== A0A0D9SBD1 Pyruvate kinase, Chlorocebus sabaeus ==

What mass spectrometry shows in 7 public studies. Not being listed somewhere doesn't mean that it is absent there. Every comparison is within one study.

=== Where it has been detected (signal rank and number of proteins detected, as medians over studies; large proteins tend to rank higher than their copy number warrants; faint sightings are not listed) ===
• COS-7 cells: #13 of 7900 (1 study)
• Vero E6 cells (Chlorocebus sabaeus with Severe acute respiratory syndrome coronavirus 2): #14 of 2900 (6 studies, 2 to 320)
• Vero E6 cells: #500 of 5100 (2 studies, 1 to 990)